# PRPL10 Plastid ribosomal protein L10, Chlamydomonas reinhardtii [A8HVP7]

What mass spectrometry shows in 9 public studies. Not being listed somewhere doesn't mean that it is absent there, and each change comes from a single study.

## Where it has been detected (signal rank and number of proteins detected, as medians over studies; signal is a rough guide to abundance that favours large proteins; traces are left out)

cultured cells [rank 370 of 1600 (8 studies, middle half 310 to 450)]

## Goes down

0.2 M NaCl for 18 h vs time-matched control without added NaCl — cultures of Chlamydomonas reinhardtii low-starch strain CC-4325 sta1-1 grown in TAP medium — 1.3x (n=2)

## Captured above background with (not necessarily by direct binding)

HA-tagged uL5 pull-down (chloramphenicol) vs untagged control pull-down — anti-HA pull-downs from Chlamydomonas reinhardtii cells — 14x (n=3)
HA-tagged uS3 pull-down (chloramphenicol) vs wild-type untagged control pull-down — anti-HA pull-downs from Chlamydomonas reinhardtii cells — 22x (n=3)